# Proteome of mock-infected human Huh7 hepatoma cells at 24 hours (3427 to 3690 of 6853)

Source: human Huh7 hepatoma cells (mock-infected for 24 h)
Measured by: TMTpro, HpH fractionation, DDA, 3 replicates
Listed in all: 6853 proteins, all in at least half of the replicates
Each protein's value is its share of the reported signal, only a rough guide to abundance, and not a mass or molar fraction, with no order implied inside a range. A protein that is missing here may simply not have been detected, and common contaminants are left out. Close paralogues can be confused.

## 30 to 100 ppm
AACS, Acetoacetyl-CoA synthetase [Q86V21]
ABCB8, Mitochondrial potassium channel ATP-binding subunit [Q9NUT2]
ABHD14B, Putative protein-lysine deacylase ABHD14B [Q96IU4]
ABT1, Activator of basal transcription 1 [Q9ULW3]
ACADS, Short-chain specific acyl-CoA dehydrogenase, mitochondrial [P16219]
ACOT8, Acyl-coenzyme A thioesterase 8 [O14734]
AMDHD1, Probable imidazolonepropionase [Q96NU7]
ANKRD28, Serine/threonine-protein phosphatase 6 regulatory ankyrin repeat subunit A [O15084]
ARF5, ADP-ribosylation factor 5 [P84085]
ARL6IP1, ADP-ribosylation factor-like protein 6-interacting protein 1 [Q15041]
ARRB1, Beta-arrestin-1 [P49407]
ATG5, Autophagy protein 5 [Q9H1Y0]
ATG9A, Autophagy-related protein 9A [Q7Z3C6]
B3GAT3, Galactosylgalactosylxylosylprotein 3-beta-glucuronosyltransferase 3 [O94766]
B4GALT1, Beta-1,4-galactosyltransferase 1 [P15291]
BAIAP2, BAR/IMD domain-containing adapter protein 2 [Q9UQB8]
BID, BH3-interacting domain death agonist [P55957]
BRD2, Bromodomain-containing protein 2 [P25440]
BRD8, Bromodomain-containing protein 8 [Q9H0E9]
BTF3L4, Transcription factor BTF3 homolog 4 [Q96K17]
BUB1B, Mitotic checkpoint serine/threonine-protein kinase BUB1 beta [O60566]
C2orf72, Uncharacterized protein C2orf72 [A6NCS6]
CANT1, Soluble calcium-activated nucleotidase 1 [Q8WVQ1]
CASKIN2, Caskin-2 [Q8WXE0]
CASP7, Caspase-7 [P55210]
CBX1, Chromobox protein homolog 1 [P83916]
CCDC9, Coiled-coil domain-containing protein 9 [Q9Y3X0]
CDK4, Cyclin-dependent kinase 4 [P11802]
CDK6, Cyclin-dependent kinase 6 [Q00534]
CDS2, Phosphatidate cytidylyltransferase 2 [O95674]
CENPB, Major centromere autoantigen B [P07199]
CEP131, Centrosomal protein of 131 kDa [Q9UPN4]
CFAP298, Cilia- and flagella-associated protein 298 [P57076]
CFI, Complement factor I [P05156]
CLCN7, H(+)/Cl(-) exchange transporter 7 [P51798]
CLN3, Battenin [Q13286]
CNOT10, CCR4-NOT transcription complex subunit 10 [Q9H9A5]
CNOT4, CCR4-NOT transcription complex subunit 4 [O95628]
COMMD2, COMM domain-containing protein 2 [Q86X83]
COPS7B, COP9 signalosome complex subunit 7b [Q9H9Q2]
COX18, Cytochrome c oxidase assembly protein COX18, mitochondrial [Q8N8Q8]
COX7A2, Cytochrome c oxidase subunit 7A2, mitochondrial [P14406]
CTBS, Di-N-acetylchitobiase [Q01459]
CTDSPL2, CTD small phosphatase-like protein 2 [Q05D32]
DAB2, Disabled homolog 2 [P98082]
DAD1, Dolichyl-diphosphooligosaccharide--protein glycosyltransferase subunit DAD1 [P61803]
DAGLB, Diacylglycerol lipase-beta [Q8NCG7]
DCAF7, DDB1- and CUL4-associated factor 7 [P61962]
DDRGK1, DDRGK domain-containing protein 1 [Q96HY6]
DDX55, ATP-dependent RNA helicase DDX55 [Q8NHQ9]
DENND4A, C-myc promoter-binding protein [Q7Z401]
DGAT1, Diacylglycerol O-acyltransferase 1 [O75907]
DGUOK, Deoxyguanosine kinase, mitochondrial [Q16854]
DHRS7B, Dehydrogenase/reductase SDR family member 7B [Q6IAN0]
DPY19L1, Protein C-mannosyl-transferase DPY19L1 [Q2PZI1]
DTD1, D-aminoacyl-tRNA deacylase 1 [Q8TEA8]
ECSIT, Evolutionarily conserved signaling intermediate in Toll pathway, mitochondrial [Q9BQ95]
EXOG, Nuclease EXOG, mitochondrial [Q9Y2C4]
EXOSC1, Exosome complex component CSL4 [Q9Y3B2]
FAHD2A, Oxaloacetate tautomerase FAHD2A, mitochondrial [Q96GK7]
FAM118B, Protein FAM118B [Q9BPY3]
FAM83H, Protein FAM83H [Q6ZRV2]
FAM98A, Protein FAM98A [Q8NCA5]
FBLIM1, Filamin-binding LIM protein 1 [Q8WUP2]
FBXO22, F-box only protein 22 [Q8NEZ5]
FDX1, Adrenodoxin, mitochondrial [P10109]
FKBP14, Peptidyl-prolyl cis-trans isomerase FKBP14 [Q9NWM8]
FNBP1L, Formin-binding protein 1-like [Q5T0N5]
GALK2, N-acetylgalactosamine kinase [Q01415]
GAR1, H/ACA ribonucleoprotein complex subunit 1 [Q9NY12]
GHDC, GH3 domain-containing protein [Q8N2G8]
GMPPB, Mannose-1-phosphate guanylyltransferase catalytic subunit beta [Q9Y5P6]
GNAQ, Guanine nucleotide-binding protein G(q) subunit alpha [P50148]
GNB1, Guanine nucleotide-binding protein G(I)/G(S)/G(T) subunit beta-1 [P62873]
GOLM2, Protein GOLM2 [Q6P4E1]
GOSR2, Golgi SNAP receptor complex member 2 [O14653]
GPAT3, Glycerol-3-phosphate acyltransferase 3 [Q53EU6]
GPATCH1, G patch domain-containing protein 1 [Q9BRR8]
GRN, Progranulin [P28799]
GSE1, Genetic suppressor element 1 [Q14687]
GSTCD, Glutathione S-transferase C-terminal domain-containing protein [Q8NEC7]
GTF2B, Transcription initiation factor IIB [Q00403]
GTPBP3, 5-taurinomethyluridine-[tRNA] synthase subunit GTPB3, mitochondrial [Q969Y2]
GYG1, Glycogenin-1 [P46976]
H2AC21, Histone H2A type 2-B [Q8IUE6]
HAGH, Hydroxyacylglutathione hydrolase, mitochondrial [Q16775]
HAL, Histidine ammonia-lyase [P42357]
HAUS6, HAUS augmin-like complex subunit 6 [Q7Z4H7]
HIC2, Hypermethylated in cancer 2 protein [Q96JB3]
INCENP, Inner centromere protein [Q9NQS7]
INPP1, Inositol polyphosphate 1-phosphatase [P49441]
INTS10, Integrator complex subunit 10 [Q9NVR2]
INTS5, Integrator complex subunit 5 [Q6P9B9]
ISG15, Ubiquitin-like protein ISG15 [P05161]
ITM2B, Integral membrane protein 2B [Q9Y287]
ITPR3, Inositol 1,4,5-trisphosphate-gated calcium channel ITPR3 [Q14573]
KIFC1, Kinesin-like protein KIFC1 [Q9BW19]
KMT2B, Histone-lysine N-methyltransferase 2B [Q9UMN6]
KPNA3, Importin subunit alpha-4 [O00505]
LCLAT1, Lysocardiolipin acyltransferase 1 [Q6UWP7]
LDLR, Low-density lipoprotein receptor [P01130]
LGALS2, Galectin-2 [P05162]
LRRC1, Leucine-rich repeat-containing protein 1 [Q9BTT6]
LRRC57, Leucine-rich repeat-containing protein 57 [Q8N9N7]
LRSAM1, E3 ubiquitin-protein ligase LRSAM1 [Q6UWE0]
LSM12, Protein LSM12 [Q3MHD2]
LYN, Tyrosine-protein kinase Lyn [P07948]
LYZ, Lysozyme C [P61626]
MACROH2A2, Core histone macro-H2A.2 [Q9P0M6]
MAP4K4, Mitogen-activated protein kinase kinase kinase kinase 4 [O95819]
MAP7D2, MAP7 domain-containing protein 2 [Q96T17]
MECP2, Methyl-CpG-binding protein 2 [P51608]
MED16, Mediator of RNA polymerase II transcription subunit 16 [Q9Y2X0]
MET, Hepatocyte growth factor receptor [P08581]
METTL15, 12S rRNA N(4)-cytidine methyltransferase METTL15 [A6NJ78]
MFSD10, Major facilitator superfamily domain-containing protein 10 [Q14728]
MGAT2, Alpha-1,6-mannosyl-glycoprotein 2-beta-N-acetylglucosaminyltransferase [Q10469]
MICOS13, MICOS complex subunit MIC13 [Q5XKP0]
MKLN1, Muskelin [Q9UL63]
MKRN2, E3 ubiquitin-protein ligase makorin-2 [Q9H000]
MPG, DNA-3-methyladenine glycosylase [P29372]
MPRIP, Myosin phosphatase Rho-interacting protein [Q6WCQ1]
MRPL12, Large ribosomal subunit protein bL12m [P52815]
MRPL17, Large ribosomal subunit protein bL17m [Q9NRX2]
MRPL55, Large ribosomal subunit protein mL55 [Q7Z7F7]
MRPS33, Small ribosomal subunit protein mS33 [Q9Y291]
MRS2, Magnesium transporter MRS2 homolog, mitochondrial [Q9HD23]
MSTO1, Protein misato homolog 1 [Q9BUK6]
MTARC1, Mitochondrial amidoxime-reducing component 1 [Q5VT66]
MTERF3, Transcription termination factor 3, mitochondrial [Q96E29]
MTG1, Mitochondrial ribosome-associated GTPase 1 [Q9BT17]
MTG2, Mitochondrial ribosome-associated GTPase 2 [Q9H4K7]
MTPN, Myotrophin [P58546]
MTX3, Metaxin-3 [Q5HYI7]
MYLK, Myosin light chain kinase, smooth muscle [Q15746]
NAGLU, Alpha-N-acetylglucosaminidase [P54802]
NCAPD3, Condensin-2 complex subunit D3 [P42695]
NCBP2, Nuclear cap-binding protein subunit 2 [P52298]
NCKIPSD, NCK-interacting protein with SH3 domain [Q9NZQ3]
NCOA2, Nuclear receptor coactivator 2 [Q15596]
NDUFAF7, Protein arginine methyltransferase NDUFAF7, mitochondrial [Q7L592]
NDUFB11, NADH dehydrogenase [ubiquinone] 1 beta subcomplex subunit 11, mitochondrial [Q9NX14]
NECAP2, Adaptin ear-binding coat-associated protein 2 [Q9NVZ3]
NEK6, Serine/threonine-protein kinase Nek6 [Q9HC98]
NFRKB, Nuclear factor related to kappa-B-binding protein [Q6P4R8]
NGLY1, Peptide-N(4)-(N-acetyl-beta-glucosaminyl)asparagine amidase [Q96IV0]
NIPSNAP2, Protein NipSnap homolog 2 [O75323]
NOA1, Nitric oxide-associated protein 1 [Q8NC60]
NOL9, Polynucleotide 5'-hydroxyl-kinase NOL9 [Q5SY16]
NOP53, Ribosome biogenesis protein NOP53 [Q9NZM5]
NRAS, GTPase NRas [P01111]
NRM, Nurim [Q8IXM6]
NSRP1, Nuclear speckle splicing regulatory protein 1 [Q9H0G5]
NTPCR, Cancer-related nucleoside-triphosphatase [Q9BSD7]
NUDT9, ADP-ribose pyrophosphatase, mitochondrial [Q9BW91]
OBSL1, Obscurin-like protein 1 [O75147]
ORM1, Alpha-1-acid glycoprotein 1 [P02763]
OSBPL3, Oxysterol-binding protein-related protein 3 [Q9H4L5]
OSTC, Oligosaccharyltransferase complex subunit OSTC [Q9NRP0]
OSTF1, Osteoclast-stimulating factor 1 [Q92882]
OTULIN, Ubiquitin thioesterase otulin [Q96BN8]
PANK4, 4'-phosphopantetheine phosphatase [Q9NVE7]
PARVA, Alpha-parvin [Q9NVD7]
PAXBP1, PAX3- and PAX7-binding protein 1 [Q9Y5B6]
PFDN5, Prefoldin subunit 5 [Q99471]
PFKFB4, 6-phosphofructo-2-kinase/fructose-2,6-bisphosphatase 4 [Q16877]
PGGT1B, Geranylgeranyl transferase type-1 subunit beta [P53609]
PHAX, Phosphorylated adapter RNA export protein [Q9H814]
PHKB, Phosphorylase b kinase regulatory subunit beta [Q93100]
PKP4, Plakophilin-4 [Q99569]
PM20D2, Xaa-Arg dipeptidase [Q8IYS1]
PNPLA6, Patatin-like phospholipase domain-containing protein 6 [Q8IY17]
POLR3C, DNA-directed RNA polymerase III subunit RPC3 [Q9BUI4]
PPIL3, Peptidyl-prolyl cis-trans isomerase-like 3 [Q9H2H8]
PPM1B, Protein phosphatase 1B [O75688]
PPP2R5A, Serine/threonine-protein phosphatase 2A 56 kDa regulatory subunit alpha isoform [Q15172]
PRKCD, Protein kinase C delta type [Q05655]
PRKD1, Serine/threonine-protein kinase D1 [Q15139]
PRKD2, Serine/threonine-protein kinase D2 [Q9BZL6]
PTBP3, Polypyrimidine tract-binding protein 3 [O95758]
PTK2, Focal adhesion kinase 1 [Q05397]
RABGGTA, Geranylgeranyl transferase type-2 subunit alpha [Q92696]
RAD1, Cell cycle checkpoint protein RAD1 [O60671]
RAF1, RAF proto-oncogene serine/threonine-protein kinase [P04049]
RCOR1, REST corepressor 1 [Q9UKL0]
RECQL5, ATP-dependent DNA helicase Q5 [O94762]
REEP4, Receptor expression-enhancing protein 4 [Q9H6H4]
RELA, Transcription factor p65 [Q04206]
RNF114, E3 ubiquitin-protein ligase RNF114 [Q9Y508]
RNF214, RING finger protein 214 [Q8ND24]
RNGTT, mRNA-capping enzyme [O60942]
RPL26, Large ribosomal subunit protein uL24 [P61254]
RPS27L, Ribosomal protein eS27-like [Q71UM5]
RRP36, Ribosomal RNA processing protein 36 homolog [Q96EU6]
SAR1B, Small COPII coat GTPase SAR1B [Q9Y6B6]
SC5D, Lathosterol oxidase [O75845]
SDCBP, Syntenin-1 [O00560]
SF3B4, Splicing factor 3B subunit 4 [Q15427]
SIRT3, NAD-dependent protein deacetylase sirtuin-3, mitochondrial [Q9NTG7]
SLC20A2, Sodium-dependent phosphate transporter 2 [Q08357]
SLC25A19, Mitochondrial thiamine pyrophosphate carrier [Q9HC21]
SLC25A40, Mitochondrial glutathione transporter SLC25A40 [Q8TBP6]
SLC27A2, Long-chain fatty acid transport protein 2 [O14975]
SLC67A1, Solute carrier family 67 member A1 [Q96BI1]
SLMAP, Sarcolemmal membrane-associated protein [Q14BN4]
SMAP2, Stromal membrane-associated protein 2 [Q8WU79]
SMG5, Nonsense-mediated mRNA decay factor SMG5 [Q9UPR3]
SMG8, Nonsense-mediated mRNA decay factor SMG8 [Q8ND04]
SNX9, Sorting nexin-9 [Q9Y5X1]
SOX9, Transcription factor SOX-9 [P48436]
SPATS2, Spermatogenesis-associated serine-rich protein 2 [Q86XZ4]
SRGAP2, SLIT-ROBO Rho GTPase-activating protein 2 [O75044]
SRSF10, Serine/arginine-rich splicing factor 10 [O75494]
SSU72, RNA polymerase II subunit A C-terminal domain phosphatase SSU72 [Q9NP77]
STX3, Syntaxin-3 [Q13277]
TAB1, TGF-beta-activated kinase 1 and MAP3K7-binding protein 1 [Q15750]
TAF1, Transcription initiation factor TFIID subunit 1 [P21675]
TAF15, TATA-binding protein-associated factor 2N [Q92804]
TAOK2, Serine/threonine-protein kinase TAO2 [Q9UL54]
TARBP2, RISC-loading complex subunit TARBP2 [Q15633]
TBC1D10A, TBC1 domain family member 10A [Q9BXI6]
TBC1D10B, TBC1 domain family member 10B [Q4KMP7]
TBC1D13, TBC1 domain family member 13 [Q9NVG8]
TBC1D17, TBC1 domain family member 17 [Q9HA65]
TDRD7, Tudor domain-containing protein 7 [Q8NHU6]
TFB1M, Dimethyladenosine transferase 1, mitochondrial [Q8WVM0]
TFCP2, Alpha-globin transcription factor CP2 [Q12800]
TGFBI, Transforming growth factor-beta-induced protein ig-h3 [Q15582]
TIMM17B, Mitochondrial import inner membrane translocase subunit Tim17-B [O60830]
TMED5, Transmembrane emp24 domain-containing protein 5 [Q9Y3A6]
TMEM106B, Transmembrane protein 106B [Q9NUM4]
TMEM230, Transmembrane protein 230 [Q96A57]
TMEM263, Transmembrane protein 263 [Q8WUH6]
TNPO2, Transportin-2 [O14787]
TOPBP1, DNA topoisomerase 2-binding protein 1 [Q92547]
TP53RK, EKC/KEOPS complex subunit TP53RK [Q96S44]
TPMT, Thiopurine S-methyltransferase [P51580]
TRMT2A, tRNA (uracil-5-)-methyltransferase homolog A [Q8IZ69]
TRMT61A, tRNA (adenine(58)-N(1))-methyltransferase catalytic subunit TRMT61A [Q96FX7]
TSPO, Translocator protein [P30536]
TTC17, Tetratricopeptide repeat protein 17 [Q96AE7]
TTC4, Tetratricopeptide repeat protein 4 [O95801]
TXNL4A, Thioredoxin-like protein 4A [P83876]
UBAC2, Ubiquitin-associated domain-containing protein 2 [Q8NBM4]
UBE2D2, Ubiquitin-conjugating enzyme E2 D2 [P62837]
UBE2E1, Ubiquitin-conjugating enzyme E2 E1 [P51965]
UBE2G1, Ubiquitin-conjugating enzyme E2 G1 [P62253]
UBE2J1, Ubiquitin-conjugating enzyme E2 J1 [Q9Y385]
UBQLN2, Ubiquilin-2 [Q9UHD9]
UBR2, E3 ubiquitin-protein ligase UBR2 [Q8IWV8]
UNG, Uracil-DNA glycosylase [P13051]
UTP25, U3 small nucleolar RNA-associated protein 25 homolog [Q68CQ4]
VAMP7, Vesicle-associated membrane protein 7 [P51809]
VPS11, Vacuolar protein sorting-associated protein 11 homolog [Q9H270]
VPS33B, Vacuolar protein sorting-associated protein 33B [Q9H267]
VPS4A, Vacuolar protein sorting-associated protein 4A [Q9UN37]
WAC, WW domain-containing adapter protein with coiled-coil [Q9BTA9]
WARS2, Tryptophan--tRNA ligase, mitochondrial [Q9UGM6]
WIPF2, WAS/WASL-interacting protein family member 2 [Q8TF74]
XRN1, 5'-3' exoribonuclease 1 [Q8IZH2]
YIPF5, Protein YIPF5 [Q969M3]
ZKSCAN1, Zinc finger protein with KRAB and SCAN domains 1 [P17029]
ZMYM2, Zinc finger MYM-type protein 2 [Q9UBW7]
ZNF644, Zinc finger protein 644 [Q9H582]